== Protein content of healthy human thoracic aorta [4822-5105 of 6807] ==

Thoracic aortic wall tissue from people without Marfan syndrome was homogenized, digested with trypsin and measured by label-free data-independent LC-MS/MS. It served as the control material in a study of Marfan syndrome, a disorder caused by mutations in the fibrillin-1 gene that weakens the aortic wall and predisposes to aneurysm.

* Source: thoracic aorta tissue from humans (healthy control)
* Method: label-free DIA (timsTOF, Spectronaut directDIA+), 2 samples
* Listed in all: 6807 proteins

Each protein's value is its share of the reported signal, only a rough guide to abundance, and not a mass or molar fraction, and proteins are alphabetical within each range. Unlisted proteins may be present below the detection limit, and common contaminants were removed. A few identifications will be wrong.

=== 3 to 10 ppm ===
{"symbol": "ABCC9", "description": "ATP-binding cassette sub-family C member 9"}
{"symbol": "ABCD1", "description": "ATP-binding cassette sub-family D member 1"}
{"symbol": "ABHD17B", "description": "Alpha/beta hydrolase domain-containing protein 17B"}
{"symbol": "ABHD6", "description": "Monoacylglycerol lipase ABHD6"}
{"symbol": "ABL1", "description": "Tyrosine-protein kinase ABL1"}
{"symbol": "ACP6", "description": "Lysophosphatidic acid phosphatase type 6"}
{"symbol": "ACSL6", "description": "Long-chain-fatty-acid--CoA ligase 6"}
{"symbol": "ACYP1", "description": "Acylphosphatase-1"}
{"symbol": "ADAMTS1", "description": "A disintegrin and metalloproteinase with thrombospondin motifs 1"}
{"symbol": "ADH1A", "description": "Alcohol dehydrogenase 1A"}
{"symbol": "ADNP", "description": "Activity-dependent neuroprotector homeobox protein"}
{"symbol": "AGAP1", "description": "ArfGAP with GTPase domain, ankyrin repeat and PH domain 1"}
{"symbol": "AGFG2", "description": "Arf-GAP domain and FG repeat-containing protein 2"}
{"symbol": "AKAP8", "description": "A-kinase anchor protein 8"}
{"symbol": "ANKRD13A", "description": "Ankyrin repeat domain-containing protein 13A"}
{"symbol": "APOC2", "description": "Apolipoprotein C-II"}
{"symbol": "ARFGAP1", "description": "ADP-ribosylation factor GTPase-activating protein 1"}
{"symbol": "ARHGAP26", "description": "Rho GTPase-activating protein 26"}
{"symbol": "ARMCX2", "description": "Armadillo repeat-containing X-linked protein 2"}
{"symbol": "ARVCF", "description": "Splicing regulator ARVCF"}
{"symbol": "ASAP1", "description": "Arf-GAP with SH3 domain, ANK repeat and PH domain-containing protein 1"}
{"symbol": "ASNS", "description": "Asparagine synthetase [glutamine-hydrolyzing]"}
{"symbol": "ATP6V0A2", "description": "V-type proton ATPase subunit a"}
{"symbol": "ATP6V0D1", "description": "V-type proton ATPase subunit d 1"}
{"symbol": "ATPAF2", "description": "ATP synthase mitochondrial F1 complex assembly factor 2"}
{"symbol": "ATXN2", "description": "Ataxin-2"}
{"symbol": "ATXN2L", "description": "Ataxin-2-like protein"}
{"symbol": "B2M", "description": "Beta-2-microglobulin"}
{"symbol": "BABAM1", "description": "BRISC and BRCA1-A complex member 1"}
{"symbol": "BICD2", "description": "Protein bicaudal D homolog 2"}
{"symbol": "BIN3", "description": "Bridging integrator 3"}
{"symbol": "C17orf75", "description": "Protein Njmu-R1"}
{"symbol": "CADM4", "description": "Cell adhesion molecule 4"}
{"symbol": "CALCOCO1", "description": "Calcium-binding and coiled-coil domain-containing protein 1"}
{"symbol": "CALCOCO2", "description": "Calcium-binding and coiled-coil domain-containing protein 2"}
{"symbol": "CASKIN2", "description": "Caskin-2"}
{"symbol": "CCDC102A", "description": "Coiled-coil domain-containing protein 102A"}
{"symbol": "CD101", "description": "Immunoglobulin superfamily member 2"}
{"symbol": "CDK6", "description": "Cyclin-dependent kinase 6"}
{"symbol": "CEP170B", "description": "Centrosomal protein of 170 kDa protein B"}
{"symbol": "CGGBP1", "description": "CGG triplet repeat-binding protein 1"}
{"symbol": "CHL1", "description": "Neural cell adhesion molecule L1-like protein"}
{"symbol": "CHMP5", "description": "Charged multivesicular body protein 5"}
{"symbol": "CMTM4", "description": "CKLF-like MARVEL transmembrane domain-containing protein 4"}
{"symbol": "COA1", "description": "Cytochrome c oxidase assembly factor 1 homolog"}
{"symbol": "COG6", "description": "Conserved oligomeric Golgi complex subunit 6"}
{"symbol": "COL7A1", "description": "Collagen alpha-1(VII) chain"}
{"symbol": "COMMD5", "description": "COMM domain-containing protein 5"}
{"symbol": "CPA4", "description": "Carboxypeptidase A4"}
{"symbol": "CRABP1", "description": "Cellular retinoic acid-binding protein 1"}
{"symbol": "CYB5R2", "description": "NADH-cytochrome b5 reductase 2"}
{"symbol": "DCTN3", "description": "Dynactin subunit 3"}
{"symbol": "DENND1A", "description": "DENN domain-containing protein 1A"}
{"symbol": "DENND3", "description": "DENN domain-containing protein 3"}
{"symbol": "DENND4C", "description": "DENN domain-containing protein 4C"}
{"symbol": "DHX38", "description": "Pre-mRNA-splicing factor ATP-dependent RNA helicase PRP16"}
{"symbol": "DIAPH3", "description": "Protein diaphanous homolog 3"}
{"symbol": "DIS3", "description": "Exosome complex exonuclease RRP44"}
{"symbol": "DNAJC2", "description": "DnaJ homolog subfamily C member 2"}
{"symbol": "DOCK4", "description": "Dedicator of cytokinesis protein 4"}
{"symbol": "DPM3", "description": "Dolichol-phosphate mannosyltransferase subunit 3"}
{"symbol": "DPP8", "description": "Dipeptidyl peptidase 8"}
{"symbol": "DR1", "description": "Protein Dr1"}
{"symbol": "EARS2", "description": "Nondiscriminating glutamyl-tRNA synthetase EARS2, mitochondrial"}
{"symbol": "EDC3", "description": "Enhancer of mRNA-decapping protein 3"}
{"symbol": "EIF2D", "description": "Eukaryotic translation initiation factor 2D"}
{"symbol": "ELP6", "description": "Elongator complex protein 6"}
{"symbol": "EPN2", "description": "Epsin-2"}
{"symbol": "ERO1B", "description": "ERO1-like protein beta"}
{"symbol": "EVA1C", "description": "Protein eva-1 homolog C"}
{"symbol": "EXOSC2", "description": "Exosome complex component RRP4"}
{"symbol": "EXOSC9", "description": "Exosome complex component RRP45"}
{"symbol": "FABP6", "description": "Gastrotropin"}
{"symbol": "FAM8A1", "description": "Protein FAM8A1"}
{"symbol": "FAS", "description": "Tumor necrosis factor receptor superfamily member 6"}
{"symbol": "FASTKD2", "description": "FAST kinase domain-containing protein 2, mitochondrial"}
{"symbol": "FBXO3", "description": "F-box only protein 3"}
{"symbol": "FBXO7", "description": "F-box only protein 7"}
{"symbol": "FBXW11", "description": "F-box/WD repeat-containing protein 11"}
{"symbol": "FCHSD1", "description": "F-BAR and double SH3 domains protein 1"}
{"symbol": "FCHSD2", "description": "F-BAR and double SH3 domains protein 2"}
{"symbol": "FCN1", "description": "Ficolin-1"}
{"symbol": "FERMT1", "description": "Fermitin family homolog 1"}
{"symbol": "FGD5", "description": "FYVE, RhoGEF and PH domain-containing protein 5"}
{"symbol": "FGFR1", "description": "Fibroblast growth factor receptor 1"}
{"symbol": "GAB1", "description": "GRB2-associated-binding protein 1"}
{"symbol": "GAMT", "description": "Guanidinoacetate N-methyltransferase"}
{"symbol": "GATB", "description": "Glutamyl-tRNA(Gln) amidotransferase subunit B, mitochondrial"}
{"symbol": "GDPD1", "description": "Lysophospholipase D GDPD1"}
{"symbol": "GFRA1", "description": "GDNF family receptor alpha-1"}
{"symbol": "GGA1", "description": "ADP-ribosylation factor-binding protein GGA1"}
{"symbol": "GIMAP8", "description": "GTPase IMAP family member 8"}
{"symbol": "GLA", "description": "Alpha-galactosidase A"}
{"symbol": "GLYR1", "description": "Cytokine-like nuclear factor N-PAC"}
{"symbol": "GNB5", "description": "Guanine nucleotide-binding protein subunit beta-5"}
{"symbol": "GOLGA4", "description": "Golgin subfamily A member 4"}
{"symbol": "GOLM2", "description": "Protein GOLM2"}
{"symbol": "GPR180", "description": "Integral membrane protein GPR180"}
{"symbol": "GRB10", "description": "Growth factor receptor-bound protein 10"}
{"symbol": "GRK2", "description": "Beta-adrenergic receptor kinase 1"}
{"symbol": "GSPT2", "description": "Eukaryotic peptide chain release factor GTP-binding subunit ERF3B"}
{"symbol": "GTF2F2", "description": "General transcription factor IIF subunit 2"}
{"symbol": "GTF3C2", "description": "General transcription factor 3C polypeptide 2"}
{"symbol": "HCLS1", "description": "Hematopoietic lineage cell-specific protein"}
{"symbol": "HMGN1", "description": "Non-histone chromosomal protein HMG-14"}
{"symbol": "HOGA1", "description": "4-hydroxy-2-oxoglutarate aldolase, mitochondrial"}
{"symbol": "HSD17B7", "description": "3-keto-steroid reductase/17-beta-hydroxysteroid dehydrogenase 7"}
{"symbol": "ICAM4", "description": "Intercellular adhesion molecule 4"}
{"symbol": "IDS", "description": "Iduronate 2-sulfatase"}
{"symbol": "IFI35", "description": "Interferon-induced 35 kDa protein"}
{"symbol": "IFIT2", "description": "Interferon-induced protein with tetratricopeptide repeats 2"}
{"symbol": "IFIT3", "description": "Interferon-induced protein with tetratricopeptide repeats 3"}
{"symbol": "IFT140", "description": "Intraflagellar transport protein 140 homolog"}
{"symbol": "IFT27", "description": "Intraflagellar transport protein 27 homolog"}
{"symbol": "IGF2", "description": "Insulin-like growth factor 2"}
{"symbol": "IGFBP6", "description": "Insulin-like growth factor-binding protein 6"}
{"symbol": "IL17B", "description": "Interleukin-17B"}
{"symbol": "IL1RAP", "description": "Interleukin-1 receptor accessory protein"}
{"symbol": "INPP4B", "description": "Inositol polyphosphate 4-phosphatase type II"}
{"symbol": "INPPL1", "description": "Phosphatidylinositol 3,4,5-trisphosphate 5-phosphatase 2"}
{"symbol": "IPO8", "description": "Importin-8"}
{"symbol": "ITSN2", "description": "Intersectin-2"}
{"symbol": "KBTBD11", "description": "Kelch repeat and BTB domain-containing protein 11"}
{"symbol": "KCNMB1", "description": "Calcium-activated potassium channel subunit beta-1"}
{"symbol": "LAMTOR3", "description": "Ragulator complex protein LAMTOR3"}
{"symbol": "LAS1L", "description": "Ribosomal biogenesis protein LAS1L"}
{"symbol": "LEPR", "description": "Leptin receptor"}
{"symbol": "LRRC8C", "description": "Volume-regulated anion channel subunit LRRC8C"}
{"symbol": "LSM7", "description": "U6 snRNA-associated Sm-like protein LSm7"}
{"symbol": "LSP1", "description": "Lymphocyte-specific protein 1"}
{"symbol": "LVRN", "description": "Aminopeptidase Q"}
{"symbol": "LYPLA2", "description": "Acyl-protein thioesterase 2"}
{"symbol": "LYRM4", "description": "LYR motif-containing protein 4"}
{"symbol": "MAD2L1", "description": "Mitotic spindle assembly checkpoint protein MAD2A"}
{"symbol": "MAGI2", "description": "Membrane-associated guanylate kinase, WW and PDZ domain-containing protein 2"}
{"symbol": "MANBA", "description": "Beta-mannosidase"}
{"symbol": "MAP4K5", "description": "Mitogen-activated protein kinase kinase kinase kinase 5"}
{"symbol": "MAP7D1", "description": "MAP7 domain-containing protein 1"}
{"symbol": "MBL2", "description": "Mannose-binding protein C"}
{"symbol": "MCRIP1", "description": "Mapk-regulated corepressor-interacting protein 1"}
{"symbol": "METTL14", "description": "N(6)-adenosine-methyltransferase non-catalytic subunit METTL14"}
{"symbol": "MICU2", "description": "Calcium uptake protein 2, mitochondrial"}
{"symbol": "MIER1", "description": "Mesoderm induction early response protein 1"}
{"symbol": "MINDY3", "description": "Ubiquitin carboxyl-terminal hydrolase MINDY-3"}
{"symbol": "MINPP1", "description": "Multiple inositol polyphosphate phosphatase 1"}
{"symbol": "MOCS1", "description": "Molybdenum cofactor biosynthesis protein 1"}
{"symbol": "MPPED2", "description": "Metallophosphoesterase MPPED2"}
{"symbol": "MRPL19", "description": "Large ribosomal subunit protein bL19m"}
{"symbol": "MRPL2", "description": "Large ribosomal subunit protein uL2m"}
{"symbol": "MRPL21", "description": "Large ribosomal subunit protein bL21m"}
{"symbol": "MRPL3", "description": "Large ribosomal subunit protein uL3m"}
{"symbol": "MRPL44", "description": "Large ribosomal subunit protein mL44"}
{"symbol": "MRPS21", "description": "Small ribosomal subunit protein bS21m"}
{"symbol": "MRPS28", "description": "Small ribosomal subunit protein bS1m"}
{"symbol": "MSI1", "description": "RNA-binding protein Musashi homolog 1"}
{"symbol": "MTHFS", "description": "5-formyltetrahydrofolate cyclo-ligase"}
{"symbol": "MTMR9", "description": "Myotubularin-related protein 9"}
{"symbol": "MTNAP1", "description": "Mitochondrial nucleoid-associated protein 1"}
{"symbol": "MYD88", "description": "Myeloid differentiation primary response protein MyD88"}
{"symbol": "MZB1", "description": "Marginal zone B- and B1-cell-specific protein"}
{"symbol": "NDUFAF1", "description": "Complex I intermediate-associated protein 30, mitochondrial"}
{"symbol": "NEDD8-MDP1", "description": "NEDD8-MDP1 readthrough"}
{"symbol": "NMI", "description": "N-myc-interactor"}
{"symbol": "NMT2", "description": "Glycylpeptide N-tetradecanoyltransferase 2"}
{"symbol": "NRF1", "description": "Nuclear respiratory factor 1"}
{"symbol": "NUBP1", "description": "Cytosolic Fe-S cluster assembly factor NUBP1"}
{"symbol": "NUDT16L1", "description": "Tudor-interacting repair regulator protein"}
{"symbol": "NUDT19", "description": "Acyl-coenzyme A diphosphatase NUDT19"}
{"symbol": "OARD1", "description": "ADP-ribose glycohydrolase OARD1"}
{"symbol": "OLFM3", "description": "Noelin-3"}
{"symbol": "PAF1", "description": "RNA polymerase II-associated factor 1 homolog"}
{"symbol": "PAK4", "description": "Serine/threonine-protein kinase PAK 4"}
{"symbol": "PARD3", "description": "Partitioning defective 3 homolog"}
{"symbol": "PCBP3", "description": "Poly(rC)-binding protein 3"}
{"symbol": "PCDH18", "description": "Protocadherin-18"}
{"symbol": "PEX16", "description": "Peroxisomal membrane protein PEX16"}
{"symbol": "PHKG1", "description": "Phosphorylase b kinase gamma catalytic chain, skeletal muscle/heart isoform"}
{"symbol": "PHKG2", "description": "Phosphorylase b kinase gamma catalytic chain, liver/testis isoform"}
{"symbol": "PIGK", "description": "GPI-anchor transamidase"}
{"symbol": "PIK3R1", "description": "Phosphatidylinositol 3-kinase regulatory subunit alpha"}
{"symbol": "PILRA", "description": "Paired immunoglobulin-like type 2 receptor alpha"}
{"symbol": "PKD1", "description": "Polycystin-1"}
{"symbol": "PKLR", "description": "Pyruvate kinase PKLR"}
{"symbol": "PLD2", "description": "Phospholipase D2"}
{"symbol": "PLEKHA5", "description": "Pleckstrin homology domain-containing family A member 5"}
{"symbol": "POLR2G", "description": "DNA-directed RNA polymerase II subunit RPB7"}
{"symbol": "PPAT", "description": "Amidophosphoribosyltransferase"}
{"symbol": "PPFIA1", "description": "Liprin-alpha-1"}
{"symbol": "PPID", "description": "Peptidyl-prolyl cis-trans isomerase D"}
{"symbol": "PPIL4", "description": "Peptidyl-prolyl cis-trans isomerase-like 4"}
{"symbol": "PPM1H", "description": "Protein phosphatase 1H"}
{"symbol": "PPP6R3", "description": "Serine/threonine-protein phosphatase 6 regulatory subunit 3"}
{"symbol": "PRKAB1", "description": "5'-AMP-activated protein kinase subunit beta-1"}
{"symbol": "PRKAB2", "description": "5'-AMP-activated protein kinase subunit beta-2"}
{"symbol": "PRODH", "description": "Proline dehydrogenase 1, mitochondrial"}
{"symbol": "PROZ", "description": "Vitamin K-dependent protein Z"}
{"symbol": "PRP4K", "description": "Serine/threonine-protein kinase PRP4 homolog"}
{"symbol": "PRPF3", "description": "U4/U6 small nuclear ribonucleoprotein Prp3"}
{"symbol": "PRRX1", "description": "Paired mesoderm homeobox protein 1"}
{"symbol": "PTBP3", "description": "Polypyrimidine tract-binding protein 3"}
{"symbol": "PTGER3", "description": "Prostaglandin E2 receptor EP3 subtype"}
{"symbol": "PTP4A3", "description": "Protein tyrosine phosphatase type IVA 3"}
{"symbol": "PTPRK", "description": "Receptor-type tyrosine-protein phosphatase kappa"}
{"symbol": "PXK", "description": "PX domain-containing protein kinase-like protein"}
{"symbol": "RAB11FIP2", "description": "Rab11 family-interacting protein 2"}
{"symbol": "RABGEF1", "description": "Rab5 GDP/GTP exchange factor"}
{"symbol": "RANBP10", "description": "Ran-binding protein 10"}
{"symbol": "RBBP9", "description": "Serine hydrolase RBBP9"}
{"symbol": "RBCK1", "description": "RanBP-type and C3HC4-type zinc finger-containing protein 1"}
{"symbol": "RBFOX2", "description": "RNA binding protein fox-1 homolog 2"}
{"symbol": "RBM17", "description": "Splicing factor 45"}
{"symbol": "RBM22", "description": "Pre-mRNA-splicing factor RBM22"}
{"symbol": "REM1", "description": "GTP-binding protein REM 1"}
{"symbol": "RETN", "description": "Resistin"}
{"symbol": "RFC1", "description": "Replication factor C subunit 1"}
{"symbol": "RHOD", "description": "Rho-related GTP-binding protein RhoD"}
{"symbol": "RING1", "description": "E3 ubiquitin-protein ligase RING1"}
{"symbol": "RNF167", "description": "E3 ubiquitin-protein ligase RNF167"}
{"symbol": "RNF2", "description": "E3 ubiquitin-protein ligase RING2"}
{"symbol": "RNF20", "description": "E3 ubiquitin-protein ligase BRE1A"}
{"symbol": "RNMT", "description": "mRNA cap guanine-N(7) methyltransferase"}
{"symbol": "ROMO1", "description": "Reactive oxygen species modulator 1"}
{"symbol": "RPAP3", "description": "RNA polymerase II-associated protein 3"}
{"symbol": "SART1", "description": "U4/U6.U5 tri-snRNP-associated protein 1"}
{"symbol": "SCO2", "description": "Protein SCO2 homolog, mitochondrial"}
{"symbol": "SCRN3", "description": "Secernin-3"}
{"symbol": "SDF4", "description": "45 kDa calcium-binding protein"}
{"symbol": "SEC22A", "description": "Vesicle-trafficking protein SEC22a"}
{"symbol": "SEMA3C", "description": "Semaphorin-3C"}
{"symbol": "SFXN5", "description": "Sideroflexin-5"}
{"symbol": "SHISA4", "description": "Protein shisa-4"}
{"symbol": "SKAP2", "description": "Src kinase-associated phosphoprotein 2"}
{"symbol": "SLAIN2", "description": "SLAIN motif-containing protein 2"}
{"symbol": "SLC12A6", "description": "Solute carrier family 12 member 6"}
{"symbol": "SLC25A36", "description": "Solute carrier family 25 member 36"}
{"symbol": "SLC4A2", "description": "Anion exchange protein 2"}
{"symbol": "SLC5A3", "description": "Sodium/myo-inositol cotransporter"}
{"symbol": "SLCO2A1", "description": "Solute carrier organic anion transporter family member 2A1"}
{"symbol": "SMAD3", "description": "SMAD family member 3"}
{"symbol": "SMARCB1", "description": "SWI/SNF-related matrix-associated actin-dependent regulator of chromatin subfamily B member 1"}
{"symbol": "SMG9", "description": "Nonsense-mediated mRNA decay factor SMG9"}
{"symbol": "SNF8", "description": "Vacuolar-sorting protein SNF8"}
{"symbol": "SNX15", "description": "Sorting nexin-15"}
{"symbol": "SORL1", "description": "Sortilin-related receptor"}
{"symbol": "SOS1", "description": "Son of sevenless homolog 1"}
{"symbol": "SP100", "description": "Nuclear autoantigen Sp-100"}
{"symbol": "STK3", "description": "Serine/threonine-protein kinase 3"}
{"symbol": "SUMF1", "description": "Formylglycine-generating enzyme"}
{"symbol": "SYTL4", "description": "Synaptotagmin-like protein 4"}
{"symbol": "TBC1D10B", "description": "TBC1 domain family member 10B"}
{"symbol": "TBC1D15", "description": "TBC1 domain family member 15"}
{"symbol": "TBCE", "description": "Tubulin-specific chaperone E"}
{"symbol": "TBP", "description": "TATA-box-binding protein"}
{"symbol": "TCP11L1", "description": "T-complex protein 11-like protein 1"}
{"symbol": "TEP1", "description": "Telomerase protein component 1"}
{"symbol": "TFPI2", "description": "Tissue factor pathway inhibitor 2"}
{"symbol": "TGOLN2", "description": "Trans-Golgi network integral membrane protein 2"}
{"symbol": "THOP1", "description": "Thimet oligopeptidase"}
{"symbol": "THUMPD3", "description": "tRNA (guanine(6)-N(2))-methyltransferase THUMP3"}
{"symbol": "TIMMDC1", "description": "Complex I assembly factor TIMMDC1, mitochondrial"}
{"symbol": "TLR3", "description": "Toll-like receptor 3"}
{"symbol": "TMCC3", "description": "Transmembrane and coiled-coil domain protein 3"}
{"symbol": "TMEM222", "description": "Transmembrane protein 222"}
{"symbol": "TMEM41A", "description": "Transmembrane protein 41A"}
{"symbol": "TMEM87B", "description": "Transmembrane protein 87B"}
{"symbol": "TRIP12", "description": "E3 ubiquitin-protein ligase TRIP12"}
{"symbol": "TRPV2", "description": "Transient receptor potential cation channel subfamily V member 2"}
{"symbol": "TUBG2", "description": "Tubulin gamma-2 chain"}
{"symbol": "UBA7", "description": "Ubiquitin-like modifier-activating enzyme 7"}
{"symbol": "UBFD1", "description": "Ubiquitin domain-containing protein UBFD1"}
{"symbol": "UBTD1", "description": "Ubiquitin domain-containing protein 1"}
{"symbol": "USP25", "description": "Ubiquitin carboxyl-terminal hydrolase 25"}
{"symbol": "USP4", "description": "Ubiquitin carboxyl-terminal hydrolase 4"}
{"symbol": "USP46", "description": "Ubiquitin carboxyl-terminal hydrolase 46"}
{"symbol": "VEZF1", "description": "Vascular endothelial zinc finger 1"}
{"symbol": "VPS26C", "description": "Vacuolar protein sorting-associated protein 26C"}
{"symbol": "VPS8", "description": "Vacuolar protein sorting-associated protein 8 homolog"}
{"symbol": "WDR20", "description": "WD repeat-containing protein 20"}
{"symbol": "WDR70", "description": "WD repeat-containing protein 70"}
{"symbol": "XPC", "description": "DNA repair protein complementing XP-C cells"}
{"symbol": "ZC2HC1A", "description": "Zinc finger C2HC domain-containing protein 1A"}
{"symbol": "ZC3H13", "description": "Zinc finger CCCH domain-containing protein 13"}
{"symbol": "ZDHHC5", "description": "Palmitoyltransferase ZDHHC5"}
{"symbol": "ZNFX1", "description": "NFX1-type zinc finger-containing protein 1"}